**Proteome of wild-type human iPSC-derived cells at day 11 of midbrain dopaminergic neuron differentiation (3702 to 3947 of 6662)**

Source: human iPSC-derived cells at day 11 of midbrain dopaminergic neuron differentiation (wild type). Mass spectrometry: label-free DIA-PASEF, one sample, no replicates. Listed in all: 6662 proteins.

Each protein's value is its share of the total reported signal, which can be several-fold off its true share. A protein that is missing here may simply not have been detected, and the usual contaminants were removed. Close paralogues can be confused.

SPATS2L (SPATS2-like protein): 36 ppm; RBM34 (RNA-binding protein 34): 36 ppm; CEP162 (Centrosomal protein of 162 kDa): 36 ppm; ZFYVE19 (Abscission/NoCut checkpoint regulator): 36 ppm; INTS4 (Integrator complex subunit 4): 36 ppm; ALCAM (CD166 antigen): 36 ppm; GPS2 (G protein pathway suppressor 2): 36 ppm; SLC25A21 (Mitochondrial 2-oxodicarboxylate carrier): 36 ppm; VPS26B (Vacuolar protein sorting-associated protein 26B): 36 ppm; KANSL3 (KAT8 regulatory NSL complex subunit 3): 36 ppm; DTNB (Dystrobrevin beta): 36 ppm; NOL11 (Nucleolar protein 11): 36 ppm; ZMYND8 (MYND-type zinc finger-containing chromatin reader ZMYND8): 36 ppm; COX6B1 (Cytochrome c oxidase subunit 6B1): 36 ppm; CLASP2 (CLIP-associating protein 2): 36 ppm; SHTN1 (Shootin-1): 36 ppm.
NOP14 (Nucleolar protein 14): 36 ppm; DIP2B (Disco-interacting protein 2 homolog B): 36 ppm; MTDH (Protein LYRIC): 36 ppm; RAB25 (Ras-related protein Rab-25): 36 ppm; TAB2 (TGF-beta-activated kinase 1 and MAP3K7-binding protein 2): 36 ppm; UBE2Z (Ubiquitin-conjugating enzyme E2 Z): 36 ppm; LHPP (Phospholysine phosphohistidine inorganic pyrophosphate phosphatase): 36 ppm; ZNF92 (Zinc finger protein 92): 36 ppm; USF2 (Upstream stimulatory factor 2): 36 ppm; CPS1 (Carbamoyl-phosphate synthase [ammonia], mitochondrial): 36 ppm; POU3F2 (POU domain, class 3, transcription factor 2): 36 ppm; HMOX1 (Heme oxygenase 1): 36 ppm; METTL3 (N(6)-adenosine-methyltransferase catalytic subunit METTL3): 36 ppm; ORC5 (Origin recognition complex subunit 5): 36 ppm; ATP2C1 (Calcium-transporting ATPase type 2C member 1): 36 ppm; VAMP4 (Vesicle-associated membrane protein 4): 36 ppm.
NSMCE1 (Non-structural maintenance of chromosomes element 1 homolog): 36 ppm; FBXL18 (F-box/LRR-repeat protein 18): 36 ppm; KIF11 (Kinesin-like protein KIF11): 36 ppm; WDR70 (WD repeat-containing protein 70): 36 ppm; SUDS3 (Sin3 histone deacetylase corepressor complex component SDS3): 36 ppm; AMT (Aminomethyltransferase, mitochondrial): 36 ppm; C1orf226 (Uncharacterized protein C1orf226): 36 ppm; ZFP82 (Zinc finger protein 82 homolog): 36 ppm; IFT57 (Intraflagellar transport protein 57 homolog): 36 ppm; MINPP1 (Multiple inositol polyphosphate phosphatase 1): 36 ppm; EHMT1 (Histone-lysine N-methyltransferase EHMT1): 36 ppm; RBM42 (RNA-binding protein 42): 36 ppm; PATZ1 (POZ-, AT hook-, and zinc finger-containing protein 1): 36 ppm; URB1 (Nucleolar pre-ribosomal-associated protein 1): 36 ppm; ERLEC1 (Endoplasmic reticulum lectin 1): 36 ppm; ESYT2 (Extended synaptotagmin-2): 36 ppm.
TLK2 (Serine/threonine-protein kinase tousled-like 2): 36 ppm; LNPK (Endoplasmic reticulum junction formation protein lunapark): 36 ppm; MCC (Colorectal mutant cancer protein): 36 ppm; TRIM2 (Tripartite motif-containing protein 2): 36 ppm; GATAD2B (Transcriptional repressor p66-beta): 36 ppm; SBF1 (Myotubularin-related protein 5): 36 ppm; PSEN1 (Presenilin-1): 36 ppm; CCDC22 (Coiled-coil domain-containing protein 22): 36 ppm; STX6 (Syntaxin-6): 36 ppm; TRIP10 (Cdc42-interacting protein 4): 36 ppm; EHMT2 (Histone-lysine N-methyltransferase EHMT2): 36 ppm; TAF6 (Transcription initiation factor TFIID subunit 6): 36 ppm; CIP2A (Protein CIP2A): 36 ppm; EPB41L3 (Band 4.1-like protein 3): 35 ppm; NDUFA6 (NADH dehydrogenase [ubiquinone] 1 alpha subcomplex subunit 6): 35 ppm; TNPO2 (Transportin-2): 35 ppm.
IQSEC1 (IQ motif and SEC7 domain-containing protein 1): 35 ppm; CWC27 (Spliceosome-associated protein CWC27 homolog): 35 ppm; ACSS3 (Acyl-CoA synthetase short-chain family member 3, mitochondrial): 35 ppm; PDCL (Phosducin-like protein): 35 ppm; ICMT (Protein-S-isoprenylcysteine O-methyltransferase): 35 ppm; NARS2 (Asparaginyl-tRNA synthetase): 35 ppm; AVEN (Cell death regulator Aven): 35 ppm; KRT7 (Keratin, type II cytoskeletal 7): 35 ppm; ARRB2 (Beta-arrestin-2): 35 ppm; HAUS8 (HAUS augmin-like complex subunit 8): 35 ppm; NKRF (NF-kappa-B-repressing factor): 35 ppm; ATG5 (Autophagy protein 5): 35 ppm; EXOC6B (Exocyst complex component 6B): 35 ppm; PMS1 (PMS1 protein homolog 1): 35 ppm; PPCS (Phosphopantothenate--cysteine ligase): 35 ppm; CCDC50 (Coiled-coil domain-containing protein 50): 35 ppm.
MACROD1 (ADP-ribose glycohydrolase MACROD1): 35 ppm; QSOX1 (Sulfhydryl oxidase 1): 35 ppm; EML1 (Echinoderm microtubule-associated protein-like 1): 35 ppm; NDUFA12 (NADH dehydrogenase [ubiquinone] 1 alpha subcomplex subunit 12): 35 ppm; STX17 (Syntaxin-17): 35 ppm; NGDN (Neuroguidin): 35 ppm; MYLK (Myosin light chain kinase, smooth muscle): 35 ppm; BDNF (Neurotrophic factor BDNF precursor form): 35 ppm; WDR26 (WD repeat-containing protein 26): 35 ppm; APLP2 (Amyloid beta precursor like protein 2): 35 ppm; MRPS34 (Small ribosomal subunit protein mS34): 35 ppm; SIRT5 (NAD-dependent protein deacylase sirtuin-5, mitochondrial): 35 ppm; TAF15 (TATA-binding protein-associated factor 2N): 35 ppm; AATF (Protein AATF): 35 ppm; MEA1 (Male-enhanced antigen 1): 35 ppm; NADK2 (NAD kinase 2, mitochondrial): 35 ppm.
SDF2L1 (Stromal cell-derived factor 2-like protein 1): 35 ppm; UBP1 (Upstream-binding protein 1): 35 ppm; COMMD9 (COMM domain-containing protein 9): 35 ppm; SFRP1 (Secreted frizzled-related protein 1): 35 ppm; GPATCH8 (G patch domain-containing protein 8): 35 ppm; CRYM (Ketimine reductase mu-crystallin): 35 ppm; SNAP29 (Synaptosomal-associated protein 29): 35 ppm; PDE6D (Retinal rod rhodopsin-sensitive cGMP 3',5'-cyclic phosphodiesterase subunit delta): 35 ppm; WAPL (Wings apart-like protein homolog): 35 ppm; NOC4L (Nucleolar complex protein 4 homolog): 35 ppm; EMC7 (Endoplasmic reticulum membrane protein complex subunit 7): 35 ppm; SH3GLB2 (Endophilin-B2): 35 ppm; REPS1 (RalBP1-associated Eps domain-containing protein 1): 35 ppm; DDX10 (Probable ATP-dependent RNA helicase DDX10): 35 ppm; CHD2 (Chromodomain-helicase-DNA-binding protein 2): 35 ppm; CA2 (Carbonic anhydrase 2): 35 ppm.
MYL6B (Myosin light chain 6B): 35 ppm; MCMBP (Mini-chromosome maintenance complex-binding protein): 35 ppm; TMX2 (Thioredoxin-related transmembrane protein 2): 35 ppm; PACS1 (Phosphofurin acidic cluster sorting protein 1): 35 ppm; MND1 (Meiotic nuclear division protein 1 homolog): 34 ppm; TRAPPC2L (Trafficking protein particle complex subunit 2-like protein): 34 ppm; RING1 (E3 ubiquitin-protein ligase RING1): 34 ppm; PHF10 (PHD finger protein 10): 34 ppm; PRKCG (Protein kinase C gamma type): 34 ppm; FGF2 (Fibroblast growth factor 2): 34 ppm; ARL8A (ADP-ribosylation factor-like protein 8A): 34 ppm; LSM2 (U6 snRNA-associated Sm-like protein LSm2): 34 ppm; IDI1 (Isopentenyl-diphosphate Delta-isomerase 1): 34 ppm; TXNIP (Thioredoxin-interacting protein): 34 ppm; FRMD8 (FERM domain-containing protein 8): 34 ppm; MAGED1 (Melanoma-associated antigen D1): 34 ppm.
APOOL (MICOS complex subunit MIC27): 34 ppm; CCDC25 (Coiled-coil domain-containing protein 25): 34 ppm; RIOK2 (Serine/threonine-protein kinase RIO2): 34 ppm; UTP14A (U3 small nucleolar RNA-associated protein 14 homolog A): 34 ppm; SCLY (Selenocysteine lyase): 34 ppm; OSCP1 (Protein OSCP1): 34 ppm; CUL7 (Cullin-7): 34 ppm; ARHGEF18 (Rho guanine nucleotide exchange factor 18): 34 ppm; ADO (2-aminoethanethiol dioxygenase): 34 ppm; CIAO2B (Cytosolic iron-sulfur assembly component 2B): 34 ppm; STAMBP (STAM-binding protein): 34 ppm; SMG6 (Telomerase-binding protein EST1A): 34 ppm; AMMECR1L (AMMECR1-like protein): 34 ppm; MEMO1 (Protein MEMO1): 34 ppm; CTDSPL2 (CTD small phosphatase-like protein 2): 34 ppm; SEPTIN6 (Septin-6): 34 ppm.
MRPS22 (Small ribosomal subunit protein mS22): 34 ppm; DBR1 (Lariat debranching enzyme): 34 ppm; GNAZ (Guanine nucleotide-binding protein G(z) subunit alpha): 34 ppm; FAM114A2 (Protein FAM114A2): 34 ppm; MRPS9 (Small ribosomal subunit protein uS9m): 34 ppm; HDAC6 (Protein deacetylase HDAC6): 34 ppm; KANK1 (KN motif and ankyrin repeat domain-containing protein 1): 34 ppm; HECTD4 (Probable E3 ubiquitin-protein ligase HECTD4): 34 ppm; FBXO7 (F-box only protein 7): 34 ppm; PARD6B (Partitioning defective 6 homolog beta): 34 ppm; CMIP (C-Maf-inducing protein): 34 ppm; STX3 (Syntaxin-3): 34 ppm; HPS5 (BLOC-2 complex member HPS5): 34 ppm; EFNB1 (Ephrin-B1): 34 ppm; TESC (Calcineurin B homologous protein 3): 34 ppm; ZC3H7A (Zinc finger CCCH domain-containing protein 7A): 34 ppm.
LPCAT3 (Lysophospholipid acyltransferase 5): 34 ppm; ACTR10 (Actin-related protein 10): 34 ppm; RBMX2 (RNA-binding motif protein, X-linked 2): 34 ppm; DTNBP1 (Dysbindin): 34 ppm; THBS1 (Thrombospondin-1): 34 ppm; NFYB (Nuclear transcription factor Y subunit beta): 34 ppm; YIPF6 (Protein YIPF6): 34 ppm; TRIM56 (E3 ubiquitin-protein ligase TRIM56): 34 ppm; ABCD3 (ATP-binding cassette sub-family D member 3): 34 ppm; GLTP (Glycolipid transfer protein): 34 ppm; METTL13 (eEF1A lysine and N-terminal methyltransferase): 34 ppm; KIDINS220 (Kinase D-interacting substrate of 220 kDa): 34 ppm; SYNGR1 (Synaptogyrin-1): 34 ppm; CANT1 (Soluble calcium-activated nucleotidase 1): 34 ppm; MANBA (Beta-mannosidase): 34 ppm; GPC4 (Glypican-4): 34 ppm.
DPPA4 (Developmental pluripotency-associated protein 4): 34 ppm; CHP1 (Calcineurin B homologous protein 1): 34 ppm; NOPCHAP1 (NOP protein chaperone 1): 34 ppm; FUCA2 (Plasma alpha-L-fucosidase): 33 ppm; CRELD1 (Protein disulfide isomerase CRELD1): 33 ppm; RPS19BP1 (Active regulator of SIRT1): 33 ppm; ITPR2 (Inositol 1,4,5-trisphosphate-gated calcium channel ITPR2): 33 ppm; IGDCC3 (Immunoglobulin superfamily DCC subclass member 3): 33 ppm; STON2 (Stonin-2): 33 ppm; SEPTIN8 (Septin-8): 33 ppm; GPN3 (GPN-loop GTPase 3): 33 ppm; TCF25 (Ribosome quality control complex subunit TCF25): 33 ppm; SNCG (Gamma-synuclein): 33 ppm; TMEM65 (Transmembrane protein 65): 33 ppm; DPH7 (Diphthine methyltransferase): 33 ppm; UBE2F (NEDD8-conjugating enzyme UBE2F): 33 ppm.
TERF2 (Telomeric repeat-binding factor 2): 33 ppm; OCIAD2 (OCIA domain-containing protein 2): 33 ppm; OS9 (Protein OS-9): 33 ppm; MGST3 (Glutathione S-transferase 3, mitochondrial): 33 ppm; ANTXR1 (Anthrax toxin receptor 1): 33 ppm; LRRC8D (Volume-regulated anion channel subunit LRRC8D): 33 ppm; NFXL1 (NF-X1-type zinc finger protein NFXL1): 33 ppm; CNOT11 (CCR4-NOT transcription complex subunit 11): 33 ppm; AGPAT1 (1-acyl-sn-glycerol-3-phosphate acyltransferase alpha): 33 ppm; SETX (Probable helicase senataxin): 33 ppm; ECT2 (Protein ECT2): 33 ppm; SRGAP2 (SLIT-ROBO Rho GTPase-activating protein 2): 33 ppm; EXOC2 (Exocyst complex component 2): 33 ppm; MOCS3 (Adenylyltransferase and sulfurtransferase MOCS3): 33 ppm; NUFIP2 (FMR1-interacting protein NUFIP2): 33 ppm; SERPINB6 (Serpin B6): 33 ppm.
GPALPP1 (GPALPP motifs-containing protein 1): 33 ppm; METTL1 (tRNA (guanine-N(7)-)-methyltransferase): 33 ppm; HYPK (Huntingtin-interacting protein K): 33 ppm; GFPT2 (Glutamine--fructose-6-phosphate aminotransferase [isomerizing] 2): 33 ppm; CETN3 (Centrin-3): 33 ppm; ZNF219 (Zinc finger protein 219): 33 ppm; RAB32 (Ras-related protein Rab-32): 33 ppm; KIF22 (Kinesin-like protein KIF22): 33 ppm; MIA2 (Melanoma inhibitory activity protein 2): 33 ppm; NEDD4L (E3 ubiquitin-protein ligase NEDD4-like): 33 ppm; GUF1 (Translation factor GUF1, mitochondrial): 33 ppm; SLC30A1 (Proton-coupled zinc antiporter SLC30A1): 33 ppm; SMC5 (Structural maintenance of chromosomes protein 5): 33 ppm; VPS11 (Vacuolar protein sorting-associated protein 11 homolog): 33 ppm; B4GALT7 (Beta-1,4-galactosyltransferase 7): 33 ppm; NGLY1 (Peptide-N(4)-(N-acetyl-beta-glucosaminyl)asparagine amidase): 33 ppm.
TRMT6 (tRNA (adenine(58)-N(1))-methyltransferase non-catalytic subunit TRM6): 33 ppm; COG4 (Conserved oligomeric Golgi complex subunit 4): 33 ppm; POLR2I (DNA-directed RNA polymerase II subunit RPB9): 33 ppm; DZIP3 (E3 ubiquitin-protein ligase DZIP3): 33 ppm; RIMOC1 (RAB7A-interacting MON1-CCZ1 complex subunit 1): 33 ppm; MRPL50 (Large ribosomal subunit protein mL50): 33 ppm; DAG1 (Dystroglycan 1): 33 ppm; MED1 (Mediator of RNA polymerase II transcription subunit 1): 33 ppm; IQGAP3 (Ras GTPase-activating-like protein IQGAP3): 33 ppm; UNC119 (Protein unc-119 homolog A): 33 ppm; WIPI2 (WD repeat domain phosphoinositide-interacting protein 2): 33 ppm; STC1 (Stanniocalcin-1): 33 ppm; GPR89A/GPR89B (Golgi pH regulator A): 33 ppm; BAZ2A (Bromodomain adjacent to zinc finger domain protein 2A): 33 ppm; USP15 (Ubiquitin carboxyl-terminal hydrolase 15): 33 ppm; SEC24A (Protein transport protein Sec24A): 33 ppm.
FMNL3 (Formin-like protein 3): 33 ppm; SCO1 (Protein SCO1 homolog, mitochondrial): 33 ppm; SAR1B (Small COPII coat GTPase SAR1B): 33 ppm; FHIT (Bis(5'-adenosyl)-triphosphatase): 33 ppm; APOL2 (Apolipoprotein L2): 33 ppm; SBNO1 (Protein strawberry notch homolog 1): 33 ppm.